Protein content of mouse spinal cord from a study of mGluR5 modulation in experimental autoimmune encephalomyelitis [1-489 of 1959]

Spinal cords were taken from mice with experimental autoimmune encephalomyelitis (EAE), an immune-driven demyelinating model of multiple sclerosis, and from control mice. Animals received either vehicle or VU0409551, a positive allosteric modulator that boosts signalling through the metabotropic glutamate receptor mGluR5, given daily from day 10 after immunization. This page combines material across these conditions to describe what the tissue contains overall.

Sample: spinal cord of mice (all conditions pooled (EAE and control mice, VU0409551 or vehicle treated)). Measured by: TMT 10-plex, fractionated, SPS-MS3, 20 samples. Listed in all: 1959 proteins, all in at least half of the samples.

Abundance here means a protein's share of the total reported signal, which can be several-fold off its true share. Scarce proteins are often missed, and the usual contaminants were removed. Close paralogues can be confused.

Rank	Gene name	Share (%)
1	Mbp	7.2
2	Tuba1b	3.9
3	Plp1	3.5
4	Cnp	1.8
5	Atp1a3	1.7
6	Atp5f1a	1.4
7	Actb	1.4
8	Tubb4b	1.4
9	Nefm	1.4
10	Gfap	1.3
11	Nefl	1.2
12	Atp5f1b	1.2
13	Gapdh	1.1
14	Ckb	1.1
15	Hspa8	1
16	Dpysl2	0.95
17	H2bc7/H2bc3/Hist1h2bp/…	0.95
18	Atp1a2	0.92
19	Pkm	0.86
20	Eno1	0.75
21	Sptan1	0.62
22	Slc25a4	0.61
23	Mdh2	0.59
24	Ldhb	0.59
25	Aldoc	0.58
26	Pgk1	0.57
27	Vdac1	0.55
28	Nefh	0.53
29	Ppia	0.52
30	Ina	0.51
31	Sptbn1	0.5
32	Cltc	0.5
33	Hsp90ab1	0.49
34	Glud1	0.48
35	Aco2	0.42
36	Pygb	0.41
37	Eno2	0.4
38	Got2	0.39
39	Hist2h2aa1/H2ac20	0.38
40	Dync1h1	0.38
41	Map1b	0.37
42	Hspd1	0.36
43	Tpi1	0.36
44	Nsf	0.35
45	Dnm1	0.35
46	Eef1a1	0.34
47	Aldoa	0.32
48	Got1	0.31
49	Plec	0.31
50	Mdh1	0.31
51	Atp1b1	0.3
52	Prdx5	0.3
53	Mpz	0.3
54	Hk1	0.3
55	H4c1	0.29
56	Tkt	0.28
57	Stxbp1	0.28
58	Hsp90aa1	0.27
59	Atp5po	0.27
60	Glul	0.27
61	Atp1a1	0.27
62	Uqcrc2	0.27
63	Gnao1	0.26
64	Slc25a3	0.26
65	Syn1	0.26
66	Pgam1	0.26
67	Prdx6	0.26
68	Prdx2	0.25
69	Tubb2a	0.25
70	Acat1	0.24
71	Dlat	0.24
72	Slc25a12	0.24
73	Uba1	0.23
74	Tubb3	0.23
75	Sucla2	0.23
76	Ckmt1	0.23
77	Ywhae	0.23
78	Cs	0.23
79	Gstm1	0.22
80	Atp6v1a	0.22
81	Cfl1	0.22
82	Vdac2	0.21
83	Tuba4a	0.21
84	Vim	0.21
85	Mog	0.21
86	Atp5pd	0.21
87	Map1a	0.21
88	Stx1b	0.21
89	Vcp	0.2
90	Fasn	0.2
91	Epb41l3	0.2
92	Cycs	0.2
93	Slc25a5	0.2
94	H1-3	0.2
95	Dynll2	0.19
96	Sirt2	0.19
97	Sod2	0.19
98	Pdhb	0.19
99	Ywhaz	0.19
100	Slc6a11	0.19
101	Fh	0.19
102	Vsnl1	0.18
103	Nme1	0.18
104	Anxa5	0.18
105	Uqcrc1	0.18
106	Ywhag	0.17
107	Anxa6	0.17
108	Acly	0.17
109	Ndufs1	0.17
110	Camk2g	0.17
111	Tubb5	0.17
112	Alb	0.17
113	Slc3a2	0.17
114	Map2	0.16
115	Cox5a	0.16
116	Pygm	0.16
117	Ca2	0.16
118	Abat	0.16
119	Ncam1	0.16
120	Immt	0.15
121	Uchl1	0.15
122	Prdx1	0.15
123	Gpi	0.15
124	Pfkm	0.15
125	Vdac3	0.15
126	Atp2b2	0.15
127	Mag	0.15
128	Dld	0.14
129	Pebp1	0.14
130	Dpysl3	0.14
131	Atp5f1c	0.14
132	Syt2	0.14
133	Mapt	0.14
134	Cldn11	0.14
135	Cox6c	0.14
136	Ap2a1	0.14
137	Idh3a	0.14
138	Suclg1	0.14
139	Tufm	0.14
140	Prx	0.14
141	Hbb-b1	0.13
142	Calm3/Calm2/Calm1	0.13
143	Map6	0.13
144	Snca	0.13
145	Eef1a2	0.13
146	Cand1	0.13
147	Atp6v1b2	0.13
148	Hadha	0.13
149	Cyc1	0.13
150	Pdia3	0.12
151	Ap2b1	0.12
152	Hba	0.12
153	Eef2	0.12
154	Taldo1	0.12
155	H1-0	0.12
156	Atp6v1e1	0.12
157	Pc	0.12
158	Tnr	0.11
159	Gdi1	0.11
160	Ube2n	0.11
161	Ogdh	0.11
162	Acot7	0.11
163	Gpd1	0.11
164	Stip1	0.11
165	Fabp5	0.11
166	Pgm1	0.11
167	Cisd1	0.11
168	Npepps	0.11
169	Myh10	0.11
170	Psat1	0.11
171	Hspa4	0.1
172	Ppp2r1a	0.1
173	Cox7a2	0.1
174	Hspa9	0.1
175	Rac1/Rac2/Rac3	0.1
176	Hnrnpa2b1	0.1
177	Pfkp	0.1
178	Park7	0.1
179	Dctn2	0.1
180	Ahcyl1	0.1
181	Atp5pb	0.1
182	Hspa12a	0.1
183	Fscn1	0.099
184	Sh3gl2	0.099
185	Calb2	0.099
186	H3c1/H3c2/H3-3a/…	0.099
187	Slc1a2	0.099
188	Sdha	0.098
189	Tpm3	0.098
190	Aldh5a1	0.098
191	Slc4a4	0.098
192	Cox5b	0.096
193	Cntn1	0.096
194	Gatd3	0.095
195	Cryab	0.094
196	Cadps	0.092
197	Acsl6	0.092
198	Septin7	0.092
199	Hnrnpa0	0.092
200	Qdpr	0.092
201	Gnb1	0.091
202	Ahcy	0.091
203	Rab1b	0.09
204	Syn2	0.09
205	Cct5	0.09
206	Hspe1	0.089
207	Rap1gds1	0.089
208	Aldh2	0.089
209	Pdha1	0.089
210	Dnm1l	0.088
211	Cct6a	0.086
212	Rps3	0.086
213	Calr	0.084
214	Tppp	0.084
215	Septin5	0.083
216	Cct4	0.083
217	Rtn3	0.081
218	Vat1	0.081
219	Uqcrfs1	0.081
220	Hmgb1	0.081
221	Ran	0.08
222	Hadhb	0.079
223	Ldha	0.079
224	Mapre3	0.079
225	Bin1	0.079
226	Pabpc1	0.078
227	Wdr1	0.078
228	Etfa	0.077
229	Opa1	0.077
230	Napg	0.076
231	Rap1b	0.075
232	Atox1	0.075
233	Ank2	0.075
234	Rplp2	0.075
235	Cox4i1	0.075
236	Pura	0.074
237	Atp1b2	0.074
238	Phgdh	0.073
239	Tubb4a	0.073
240	Ndrg2	0.073
241	Ak1	0.073
242	Ndufs2	0.072
243	Naxe	0.072
244	Glo1	0.072
245	Septin8	0.072
246	Hspa5	0.072
247	Ndufv1	0.072
248	Otub1	0.071
249	Dpysl5	0.071
250	Septin2	0.071
251	Thy1	0.07
252	Clta	0.07
253	Akr1a1	0.07
254	Slc12a2	0.07
255	Ppp3ca	0.069
256	Aldh1l1	0.069
257	Rpl10a	0.068
258	Rab7a	0.068
259	Serpinb1a	0.068
260	Atp6v0d1	0.068
261	Pdhx	0.068
262	Pcmt1	0.068
263	Atp6v0a1	0.067
264	Atp6v1h	0.066
265	Tf	0.066
266	Uqcrb	0.066
267	Nptn	0.066
268	Tcp1	0.065
269	Sccpdh	0.065
270	Rpl4	0.065
271	Rtn4	0.065
272	Skp1	0.064
273	Myo5a	0.064
274	Hspa4l	0.064
275	Synj1	0.064
276	Rab2a/Rab2b	0.064
277	Phb1	0.064
278	Slc6a5	0.064
279	Tppp3	0.063
280	Rtn1	0.063
281	Aldh1a1	0.063
282	St13	0.063
283	Mapk1	0.062
284	Prxl2a	0.062
285	Hnrnpk	0.062
286	Etfb	0.062
287	Auh	0.062
288	P4hb	0.061
289	Crmp1	0.06
290	Gsta4	0.06
291	Arhgdia	0.06
292	Cct8	0.06
293	Myl6	0.06
294	Sncg	0.06
295	Tomm70	0.059
296	Sv2a	0.059
297	Gdi2	0.058
298	Eif5a/Eif5a2	0.058
299	Phb2	0.058
300	Atp2a2	0.058
301	Echs1	0.058
302	Phyhipl	0.057
303	Rdx	0.057
304	Rpl23a	0.057
305	Epb41l2	0.057
306	Cct2	0.057
307	Col1a1	0.057
308	Acsbg1	0.056
309	Rpl14	0.056
310	Pcbp1	0.056
311	Ppid	0.056
312	Ugp2	0.056
313	Pdcd6ip	0.055
314	Amph	0.055
315	Myo1d	0.055
316	Sh3glb2	0.055
317	Idh3g	0.055
318	Cbr1	0.055
319	Syp	0.055
320	Atp5mg	0.055
321	Sdhb	0.055
322	Pcp4l1	0.055
323	Enpp6	0.055
324	Eef1g	0.054
325	Rab10	0.054
326	Sars1	0.054
327	Uqcrq	0.054
328	Ncl	0.053
329	Pitpna	0.053
330	Ndufs3	0.053
331	Dnm3	0.053
332	S100b	0.053
333	Bcas1	0.053
334	Ndrg1	0.053
335	Dlst	0.053
336	Pls3	0.052
337	Canx	0.052
338	Esyt1	0.052
339	Atp6v1c1	0.052
340	Rab11a	0.052
341	Snap91	0.052
342	Csrp1	0.052
343	Rps13	0.051
344	Rala	0.051
345	Cct3	0.051
346	Vat1l	0.05
347	Hprt1	0.05
348	Rps3a	0.05
349	Rps2	0.05
350	Rpl13a	0.05
351	Actn4	0.049
352	Atp5pf	0.049
353	Septin3	0.049
354	Aak1	0.048
355	Syt1	0.048
356	Pacsin1	0.048
357	Rab3d	0.048
358	Rpl7a	0.048
359	Ubc/Ubb/Rps27a/…	0.048
360	Vapb	0.047
361	Hpcal1	0.047
362	Rab1a	0.047
363	Rab3a	0.047
364	Hsp90b1	0.046
365	Aspa	0.046
366	Eef1b	0.046
367	Cox6b1	0.046
368	Idh1	0.046
369	Napb	0.046
370	Akr1b1	0.046
371	Gltp	0.046
372	Kcnab2	0.046
373	Ndufa9	0.046
374	Grhpr	0.046
375	Map2k1	0.046
376	Glod4	0.046
377	Actr1b	0.046
378	Prdx3	0.046
379	Padi2	0.046
380	Rpl9	0.045
381	Pdxk	0.045
382	Sncb	0.045
383	Atp1b3	0.045
384	Ndufa4	0.045
385	Fgf1	0.044
386	Tagln3	0.044
387	Nme2	0.043
388	Arf3/Arf1/Arf2	0.043
389	Ptprz1	0.043
390	Dctn1	0.043
391	Mtco2	0.043
392	Pcbp2	0.043
393	Slc12a5	0.043
394	Slc25a11	0.043
395	Ppp1ca	0.042
396	Sfpq	0.042
397	Rpl6	0.042
398	Ndufs4	0.042
399	Dbi	0.042
400	Mapk3	0.042
401	Gng2	0.041
402	Rps4x	0.041
403	Bcan	0.041
404	Pfn1	0.041
405	Dmxl2	0.041
406	G6pdx	0.041
407	Ndufc2	0.041
408	Rps19	0.041
409	Gstp1/Gstp2	0.041
410	Ndufa13	0.041
411	Prph	0.041
412	Ndufa10	0.041
413	Hint1	0.041
414	Septin4	0.04
415	Anln	0.04
416	Hnrnpu	0.04
417	Rps16	0.04
418	Aars1	0.039
419	Kif5c	0.039
420	Gng12	0.039
421	Gpd2	0.038
422	Adss1	0.038
423	Acaa2	0.038
424	Nfasc	0.038
425	Map4	0.038
426	Rplp0	0.038
427	Cct7	0.037
428	Aldh7a1	0.037
429	Hsph1	0.037
430	Maoa	0.037
431	Ctsd	0.037
432	Ddah1	0.037
433	Hras/Nras	0.036
434	Rpl11	0.036
435	Hspb1	0.036
436	Eif4a1	0.036
437	Ndufb11	0.036
438	Ppa1	0.036
439	Impa1	0.036
440	Prdx4	0.036
441	Kpnb1	0.036
442	Glrx3	0.035
443	Psmd2	0.035
444	H2az2/H2az1	0.035
445	Txn	0.035
446	Fmnl2	0.035
447	Hnrnpa3	0.035
448	Oxct1	0.035
449	Gls	0.034
450	Atp6v1d	0.034
451	Aldh9a1	0.034
452	Acadl	0.034
453	Mthfd1	0.034
454	Pcsk1n	0.034
455	Prkar2b	0.034
456	Ola1	0.034
457	Kif21a	0.034
458	Ywhah	0.033
459	Rbmxl1/Rbmx	0.033
460	Gnaq	0.033
461	Lmna	0.033
462	Dnajc6	0.033
463	Acot13	0.033
464	Stmn1	0.033
465	Ank1	0.032
466	Chchd3	0.032
467	Ncdn	0.032
468	Mtch2	0.032
469	Myh9	0.032
470	Tln1	0.032
471	Macroh2a1	0.032
472	Slc25a18	0.032
473	Asrgl1	0.032
474	Lgi3	0.032
475	Wars1	0.032
476	Ndufa6	0.032
477	Ap2m1	0.031
478	Sfxn5	0.031
479	Atp6v1f	0.031
480	Gsn	0.031
481	Rph3a	0.031
482	Lxn	0.031
483	Rhob	0.031
484	Pvalb	0.031
485	Glrx	0.031
486	Ndufa8	0.03
487	Sv2b	0.03
488	Cfl2	0.03
489	Uqcr10	0.03

Myelin basic protein, proteolipid protein and CNPase rank near the top, as expected for white-matter-rich spinal cord, alongside all three neurofilament subunits and alpha-internexin from large axons. The astrocyte marker GFAP is also prominent. Because diseased and healthy animals are combined, levels of inflammatory and glial activation proteins reflect a mixture of states.